## Rattus norvegicus Ras association domain-containing protein 2 (Rassf2) [Q3B7D5]

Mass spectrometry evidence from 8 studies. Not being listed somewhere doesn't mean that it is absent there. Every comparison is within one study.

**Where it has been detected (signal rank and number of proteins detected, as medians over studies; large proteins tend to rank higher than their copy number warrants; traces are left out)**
  thymus: no. 1200 of 3800 (1 study)
  blood: no. 770 of 1400 (1 study)
  spleen: no. 1600 of 2600 (1 study)
  neurointermediate lobe of pituitary: no. 3200 of 7800 (1 study)
  testis: no. 2400 of 4200 (2 studies, 1700 to 3100)
  heart primordium: no. 4700 of 7200 (1 study)

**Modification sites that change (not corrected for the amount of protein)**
  S170 phosphorylation (Q3B7D5): kidney of Wistar rats | cyclosporine A (3 days) vs saline vehicle | 1.5× higher (n=4)